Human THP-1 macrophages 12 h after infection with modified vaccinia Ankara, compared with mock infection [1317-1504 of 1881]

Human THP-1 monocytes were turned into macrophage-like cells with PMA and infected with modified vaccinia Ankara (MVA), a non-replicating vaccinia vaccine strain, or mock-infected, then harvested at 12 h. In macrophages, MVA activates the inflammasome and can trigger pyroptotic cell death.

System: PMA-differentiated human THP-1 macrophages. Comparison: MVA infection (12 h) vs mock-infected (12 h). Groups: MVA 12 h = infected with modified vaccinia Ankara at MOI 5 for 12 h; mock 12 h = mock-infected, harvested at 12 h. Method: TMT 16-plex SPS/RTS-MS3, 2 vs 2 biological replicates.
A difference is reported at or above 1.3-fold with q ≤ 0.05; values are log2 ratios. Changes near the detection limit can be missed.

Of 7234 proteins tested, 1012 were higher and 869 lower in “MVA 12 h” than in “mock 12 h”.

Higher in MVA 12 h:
gene name,description,log2 ratio,consistent replicates
UQCC3,Ubiquinol-cytochrome-c reductase complex assembly factor 3,+0.5,2/2
HADHB,"Trifunctional enzyme subunit beta, mitochondrial",+0.5,2/2
MCM3,DNA replication licensing factor MCM3,+0.5,2/2
SMCHD1,Structural maintenance of chromosomes flexible hinge domain-containing protein 1,+0.5,2/2
F8A1,40-kDa huntingtin-associated protein,+0.5,2/2
CCDC51,Mitochondrial potassium channel,+0.5,2/2
ABCC4,ATP-binding cassette sub-family C member 4,+0.5,2/2
HYCC2,Hyccin 2,+0.5,2/2
ME2,"NAD-dependent malic enzyme, mitochondrial",+0.5,2/2
ITGA6,Integrin alpha-6,+0.5,2/2
PANX1,Pannexin-1,+0.5,2/2
HSCB,Iron-sulfur cluster co-chaperone protein HscB,+0.5,2/2
UQCRFS1,"Cytochrome b-c1 complex subunit Rieske, mitochondrial",+0.5,2/2
KIF14,Kinesin-like protein KIF14,+0.5,2/2
DLD,"Dihydrolipoyl dehydrogenase, mitochondrial",+0.5,2/2
THG1L,Probable tRNA(His) guanylyltransferase,+0.5,2/2
ERP44,Endoplasmic reticulum resident protein 44,+0.5,2/2
HYCC1,Hyccin,+0.5,2/2
PPOX,Protoporphyrinogen oxidase,+0.5,2/2
PYCR1,"Pyrroline-5-carboxylate reductase 1, mitochondrial",+0.5,2/2
SLC25A19,Mitochondrial thiamine pyrophosphate carrier,+0.5,2/2
PDIA6,Protein disulfide-isomerase A6,+0.5,2/2
PPIB,Peptidyl-prolyl cis-trans isomerase B,+0.5,2/2
RAB35,Ras-related protein Rab-35,+0.5,2/2
RFC4,Replication factor C subunit 4,+0.5,2/2
ALDH4A1,"Delta-1-pyrroline-5-carboxylate dehydrogenase, mitochondrial",+0.5,2/2
CISD1,CDGSH iron-sulfur domain-containing protein 1,+0.5,2/2
AK3,"GTP:AMP phosphotransferase AK3, mitochondrial",+0.5,2/2
HEG1,Protein HEG homolog 1,+0.5,2/2
IMMT,MICOS complex subunit MIC60,+0.5,2/2
PDHX,"Pyruvate dehydrogenase protein X component, mitochondrial",+0.5,2/2
MCAT,"Malonyl-CoA-acyl carrier protein transacylase, mitochondrial",+0.5,2/2
NDUFB4,NADH dehydrogenase [ubiquinone] 1 beta subcomplex subunit 4,+0.5,2/2
ATP5F1E,"ATP synthase F(1) complex subunit epsilon, mitochondrial",+0.5,2/2
HAUS5,HAUS augmin-like complex subunit 5,+0.5,2/2
CARS2,"Probable cysteine--tRNA ligase, mitochondrial",+0.5,2/2
PIGS,GPI-anchor transamidase component PIGS,+0.5,2/2
GNAS,Guanine nucleotide-binding protein G(s) subunit alpha isoforms XLas,+0.5,2/2
HVCN1,Voltage-gated hydrogen channel 1,+0.5,2/2
MRM3,"rRNA methyltransferase 3, mitochondrial",+0.5,2/2
SAMHD1,Deoxynucleoside triphosphate triphosphohydrolase SAMHD1,+0.5,2/2
MRPS34,Small ribosomal subunit protein mS34,+0.5,2/2
DGKD,Diacylglycerol kinase delta,+0.5,2/2
SCP2,Sterol carrier protein 2,+0.5,2/2
UBXN8,UBX domain-containing protein 8,+0.5,2/2
MTIF2,"Translation initiation factor IF-2, mitochondrial",+0.5,2/2
NCAPD2,Condensin complex subunit 1,+0.5,2/2
FDXR,"NADPH:adrenodoxin oxidoreductase, mitochondrial",+0.5,2/2
GATD3,"Glutamine amidotransferase-like class 1 domain-containing protein 3, mitochondrial",+0.5,2/2
ECHS1,"Enoyl-CoA hydratase, mitochondrial",+0.5,2/2
NDUFS3,"NADH dehydrogenase [ubiquinone] iron-sulfur protein 3, mitochondrial",+0.5,2/2
MRPL13,Large ribosomal subunit protein uL13m,+0.5,2/2
DHRS4,Dehydrogenase/reductase SDR family member 4,+0.5,2/2
DECR2,"Peroxisomal 2,4-dienoyl-CoA reductase [(3E)-enoyl-CoA-producing]",+0.5,2/2
SEC11A,Signal peptidase complex catalytic subunit SEC11A,+0.5,2/2
MRPS5,Small ribosomal subunit protein uS5m,+0.5,2/2
NUP155,Nuclear pore complex protein Nup155,+0.5,2/2
ADAMTS15,A disintegrin and metalloproteinase with thrombospondin motifs 15,+0.5,2/2
ABCB10,"ATP-binding cassette sub-family B member 10, mitochondrial",+0.5,2/2
ANAPC1,Anaphase-promoting complex subunit 1,+0.5,2/2
NENF,Neudesin,+0.5,2/2
MACROH2A1,Core histone macro-H2A.1,+0.5,2/2
VDAC2,Non-selective voltage-gated ion channel VDAC2,+0.5,2/2
RDH14,Retinol dehydrogenase 14,+0.5,2/2
ETFA,"Electron transfer flavoprotein subunit alpha, mitochondrial",+0.5,2/2
CAT,Catalase,+0.5,2/2
HSD17B10,3-hydroxyacyl-CoA dehydrogenase type-2,+0.5,2/2
DENND2D,DENN domain-containing protein 2D,+0.5,2/2
COX4I1,"Cytochrome c oxidase subunit 4 isoform 1, mitochondrial",+0.5,2/2
ATP1A1,Sodium/potassium-transporting ATPase subunit alpha-1,+0.5,2/2
IARS2,"Isoleucine--tRNA ligase, mitochondrial",+0.5,2/2
COA1,Cytochrome c oxidase assembly factor 1 homolog,+0.5,2/2
MRPL27,Large ribosomal subunit protein bL27m,+0.5,2/2
PTPMT1,Phosphatidylglycerophosphatase and protein-tyrosine phosphatase 1,+0.5,2/2
LRIF1,Ligand-dependent nuclear receptor-interacting factor 1,+0.5,2/2
PHB1,Prohibitin 1,+0.5,2/2
NDUFAF2,NADH dehydrogenase [ubiquinone] 1 alpha subcomplex assembly factor 2,+0.5,2/2
UTP4,U3 small nucleolar RNA-associated protein 4 homolog,+0.5,2/2
INTS4,Integrator complex subunit 4,+0.5,2/2
GXYLT1,Glucoside xylosyltransferase 1,+0.5,2/2
HYOU1,Hypoxia up-regulated protein 1,+0.5,2/2
PML,Protein PML,+0.5,2/2
NLRX1,NLR family member X1,+0.5,2/2
MOGS,Mannosyl-oligosaccharide glucosidase,+0.5,2/2
PRCP,Lysosomal Pro-X carboxypeptidase,+0.5,2/2
DDX60L,Probable ATP-dependent RNA helicase DDX60-like,+0.5,2/2
ORC5,Origin recognition complex subunit 5,+0.5,2/2
CPOX,"Oxygen-dependent coproporphyrinogen-III oxidase, mitochondrial",+0.5,2/2
ERCC3,General transcription and DNA repair factor IIH helicase/translocase subunit XPB,+0.5,2/2
MCEE,"Methylmalonyl-CoA epimerase, mitochondrial",+0.5,2/2
GPD2,"Glycerol-3-phosphate dehydrogenase, mitochondrial",+0.5,2/2
LPCAT3,Lysophospholipid acyltransferase 5,+0.5,2/2
FAR2,Fatty acyl-CoA reductase 2,+0.5,2/2
STX4,Syntaxin-4,+0.5,2/2

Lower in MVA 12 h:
symbol,protein name,log2 ratio,consistent replicates
ESF1,ESF1 homolog,-0.5,2/2
ALKBH7,"Alpha-ketoglutarate-dependent dioxygenase alkB homolog 7, mitochondrial",-0.5,2/2
PCGF1,Polycomb group RING finger protein 1,-0.5,2/2
BLOC1S4,Biogenesis of lysosome-related organelles complex 1 subunit 4,-0.5,2/2
CAPRIN1,Caprin-1,-0.5,2/2
SCPEP1,Retinoid-inducible serine carboxypeptidase,-0.5,2/2
RPAP2,Putative RNA polymerase II subunit B1 CTD phosphatase RPAP2,-0.5,2/2
RCOR1,REST corepressor 1,-0.5,2/2
EMG1,Ribosomal RNA small subunit methyltransferase NEP1,-0.5,2/2
NEFM,Neurofilament medium polypeptide,-0.5,2/2
RNF10,E3 ubiquitin-protein ligase RNF10,-0.5,2/2
ARPIN,Arpin,-0.5,2/2
RIN1,Ras and Rab interactor 1,-0.5,2/2
KIAA1191,Putative monooxygenase p33MONOX,-0.5,2/2
FOXJ3,Forkhead box protein J3,-0.5,2/2
MAP3K20,Mitogen-activated protein kinase kinase kinase 20,-0.5,2/2
GPRIN3,G protein-regulated inducer of neurite outgrowth 3,-0.5,2/2
NOL12,Nucleolar protein 12,-0.5,2/2
NKIRAS2,NF-kappa-B inhibitor-interacting Ras-like protein 2,-0.5,2/2
CIB1,Calcium and integrin-binding protein 1,-0.5,2/2
LATS1,Serine/threonine-protein kinase LATS1,-0.5,2/2
GNL2,Nucleolar GTP-binding protein 2,-0.5,2/2
GRAMD1C,Protein Aster-C,-0.5,2/2
ILRUN,Protein ILRUN,-0.5,2/2
NIBAN2,Protein Niban 2,-0.5,2/2
DYNLRB1,Dynein light chain roadblock-type 1,-0.5,2/2
EPPK1,Epiplakin,-0.5,2/2
HGS,Hepatocyte growth factor-regulated tyrosine kinase substrate,-0.5,2/2
NUDT5,ADP-sugar pyrophosphatase,-0.5,2/2
NOPCHAP1,NOP protein chaperone 1,-0.5,2/2
SDE2,Splicing regulator SDE2,-0.5,2/2
UBE2G1,Ubiquitin-conjugating enzyme E2 G1,-0.5,2/2
YTHDF3,YTH domain-containing family protein 3,-0.5,2/2
LGALS8,Galectin-8,-0.5,2/2
PRR14,Proline-rich protein 14,-0.5,2/2
RNF135,E3 ubiquitin-protein ligase RNF135,-0.5,2/2
MAP7D3,MAP7 domain-containing protein 3,-0.5,2/2
E2F4,Transcription factor E2F4,-0.5,2/2
CASS4,Cas scaffolding protein family member 4,-0.5,2/2
STAU1,Double-stranded RNA-binding protein Staufen homolog 1,-0.5,2/2
ARL6IP4,ADP-ribosylation factor-like protein 6-interacting protein 4,-0.5,2/2
NCALD,Neurocalcin-delta,-0.5,2/2
ECE1,Endothelin-converting enzyme 1,-0.4,2/2
CCDC61,Centrosomal protein CCDC61,-0.4,2/2
UBN2,Ubinuclein-2,-0.4,2/2
GPN1,GPN-loop GTPase 1,-0.4,2/2
BID,BH3-interacting domain death agonist,-0.4,2/2
PRCC,Proline-rich protein PRCC,-0.4,2/2
FAM50A,Protein FAM50A,-0.4,2/2
GPN3,GPN-loop GTPase 3,-0.4,2/2
LACC1,Purine nucleoside phosphorylase LACC1,-0.4,2/2
CBLB,E3 ubiquitin-protein ligase CBL-B,-0.4,2/2
TGM2,Protein-glutamine gamma-glutamyltransferase 2,-0.4,2/2
CIAO2B,Cytosolic iron-sulfur assembly component 2B,-0.4,2/2
ATG101,Autophagy-related protein 101,-0.4,2/2
KCTD3,BTB/POZ domain-containing protein KCTD3,-0.4,2/2
KCTD21,BTB/POZ domain-containing protein KCTD21,-0.4,2/2
KDM3A,Lysine-specific demethylase 3A,-0.4,2/2
ANTXR2,Anthrax toxin receptor 2,-0.4,2/2
STEAP1,STEAP1 protein,-0.4,2/2
GOLIM4,Golgi integral membrane protein 4,-0.4,2/2
SH3PXD2B,SH3 and PX domain-containing protein 2B,-0.4,2/2
ATG13,Autophagy-related protein 13,-0.4,2/2
TGFB1,Transforming growth factor beta-1 proprotein,-0.4,2/2
PAIP1,Polyadenylate-binding protein-interacting protein 1,-0.4,2/2
MTDH,Protein LYRIC,-0.4,2/2
FAM107B,Protein FAM107B,-0.4,2/2
TEPSIN,AP-4 complex accessory subunit Tepsin,-0.4,2/2
PARVB,Beta-parvin,-0.4,2/2
STK38,Serine/threonine-protein kinase 38,-0.4,2/2
BAG4,BAG family molecular chaperone regulator 4,-0.4,2/2
AP5Z1,AP-5 complex subunit zeta-1,-0.4,2/2
BMS1,Ribosome biogenesis protein BMS1 homolog,-0.4,2/2
ANKMY2,Ankyrin repeat and MYND domain-containing protein 2,-0.4,2/2
BICD2,Protein bicaudal D homolog 2,-0.4,2/2
FRMD4A,FERM domain-containing protein 4A,-0.4,2/2
SAR1A,Small COPII coat GTPase SAR1A,-0.4,2/2
KLHL7,Kelch-like protein 7,-0.4,2/2
CHST11,Carbohydrate sulfotransferase 11,-0.4,2/2
WDFY2,WD repeat and FYVE domain-containing protein 2,-0.4,2/2
PIBF1,Progesterone-induced-blocking factor 1,-0.4,2/2
POLR2J,DNA-directed RNA polymerase II subunit RPB11-a,-0.4,2/2
YTHDF1,YTH domain-containing family protein 1,-0.4,2/2
MAPKAPK2,MAP kinase-activated protein kinase 2,-0.4,2/2
CEP170B,Centrosomal protein of 170 kDa protein B,-0.4,2/2
POLRMT,"DNA-directed RNA polymerase, mitochondrial",-0.4,2/2
IKZF1,DNA-binding protein Ikaros,-0.4,2/2
MTFR1,Mitochondrial fission regulator 1,-0.4,2/2
BRD2,Bromodomain-containing protein 2,-0.4,2/2
DPH2,2-(3-amino-3-carboxypropyl)histidine synthase subunit 2,-0.4,2/2
PAPSS1,Bifunctional 3'-phosphoadenosine 5'-phosphosulfate synthase 1,-0.4,2/2
PISD,"Phosphatidylserine decarboxylase proenzyme, mitochondrial",-0.4,2/2
FAM114A1,Protein NOXP20,-0.4,2/2
SIN3B,Paired amphipathic helix protein Sin3b,-0.4,2/2